# Psmd9 – 26S proteasome non-ATPase regulatory subunit 9 in Rattus norvegicus

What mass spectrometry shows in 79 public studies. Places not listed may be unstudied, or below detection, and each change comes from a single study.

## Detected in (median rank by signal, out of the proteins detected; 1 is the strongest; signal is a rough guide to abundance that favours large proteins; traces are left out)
• NR8383 cells; rank 430 of 3700 (2 studies, 78 to 780)
• cerebellar white matter; rank 790 of 4900 (1 study)
• heart primordium; rank 970 of 7200 (1 study)
• primitive heart tube; rank 1000 of 7100 (1 study)
• spleen; rank 640 of 2600 (1 study)
• PC12 cells; rank 760 of 3600 (3 studies, 690 to 1100)
• spinal dorsal horn; rank 580 of 1700 (1 study)
• cerebellum molecular layer; rank 1100 of 5100 (1 study)
• trigeminal ganglion; rank 1000 of 4800 (1 study)
• INS-1E cells; rank 1200 of 6300 (2 studies, 700 to 1700)
• lung; rank 1100 of 5100 (3 studies, 1000 to 1700)
• cerebrospinal fluid; rank 520 of 990 (1 study)
• testis; rank 940 of 3000 (4 studies, 660 to 1300)
• INS-1 832/13 cells; rank 980 of 3200 (1 study)
• cardiomyocytes; rank 1200 of 4000 (3 studies, 1000 to 1800)
• skeletal muscle; rank 940 of 2600 (2 studies, 850 to 1000)
• thymus; rank 1200 of 3800 (1 study)
• liver; rank 1100 of 3400 (11 studies, middle half 870 to 1400)
• C6 cells; rank 710 of 1300 (1 study)
• spermatids; rank 1300 of 4200 (1 study)
• astrocytes; rank 1200 of 3700 (1 study)
• spinal cord; rank 1500 of 5500 (4 studies, 1200 to 2400)
• heart; rank 1300 of 4200 (9 studies, middle half 1000 to 1600)
• cardiac fibroblasts; rank 1100 of 2800 (1 study)
• cortical neurons; rank 1200 of 3300 (2 studies, 910 to 1500)
• oligodendrocyte precursor cells; rank 1300 of 3400 (1 study)
• NR8383 macrophages; rank 800 of 1300 (1 study)
• RCS cells; rank 1300 of 3400 (1 study)
• cultured neuronal cells; rank 1800 of 6300 (1 study)
• INS-1 cells; rank 1600 of 5000 (1 study)
• kidney; rank 1500 of 4000 (6 studies, 1300 to 2500)
• spermatocytes; rank 1500 of 4300 (1 study)
• left atrium; rank 1800 of 5600 (1 study)
• left ventricle; rank 1800 of 5400 (1 study)
• lateral septum; rank 1500 of 3800 (1 study)
• brain; rank 1400 of 3200 (7 studies, 1200 to 2700)
• hippocampus; rank 1700 of 4600 (8 studies, middle half 1500 to 2100)
• right ventricle; rank 1900 of 5300 (1 study)
• right atrium; rank 2000 of 5700 (1 study)
• medial amygdala; rank 1800 of 4500 (1 study)
• heart left ventricle; rank 1600 of 3300 (4 studies, 1400 to 1800)
• kidney tubules; rank 2100 of 5900 (1 study)
• heart ventricle; rank 1300 of 2100 (1 study)
• Sertoli cells; rank 1900 of 4400 (1 study)
• nucleus accumbens; rank 2300 of 5900 (2 studies)
• medial prefrontal cortex; rank 2000 of 4500 (1 study)
• submandibular gland; rank 2100 of 4700 (1 study)
• visual cortex; rank 1300 of 1900 (1 study)
• neurointermediate lobe of pituitary; rank 2800 of 7400 (2 studies, 2000 to 3600)
• frontal cortex; rank 2500 of 5800 (2 studies, 1700 to 3200)
• neocortex; rank 1900 of 3300 (1 study)
• glomerulus; rank 2700 of 6200 (1 study)
• atrial cardiomyocytes; rank 2300 of 4400 (1 study)
• bone marrow mesenchymal stromal cells; rank 3200 of 7300 (1 study)

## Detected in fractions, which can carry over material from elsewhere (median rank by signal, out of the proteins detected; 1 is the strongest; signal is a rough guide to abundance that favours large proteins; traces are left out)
• INS-1E cells, cytoplasm; rank 710 of 6800 (1 study)

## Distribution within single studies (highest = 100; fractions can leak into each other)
• testis 100, skeletal muscle 71, lung 57, kidney 49
• fractions of INS-1E cells: cytoplasm 100, whole 26, membranes 2, nucleus 1

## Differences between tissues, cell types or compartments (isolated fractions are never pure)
• cytoplasm vs total lysate, in Rattus norvegicus INS-1E cells: 2.8x higher (n=3)
• membrane fraction vs total lysate, in Rattus norvegicus INS-1E cells: 15x lower (n=3)
• nucleus vs total lysate, in Rattus norvegicus INS-1E cells: 24x lower (n=3)
• kidney vs liver, in Rattus norvegicus: 1.5x lower (n=3)
• leg muscle vs kidney, in Rattus norvegicus: 1.6x higher (n=4)
• testis vs liver, both fresh frozen, in Rattus norvegicus: 1.7x higher (n=4)
• testis vs kidney, in Rattus norvegicus: 2.1x higher (n=4)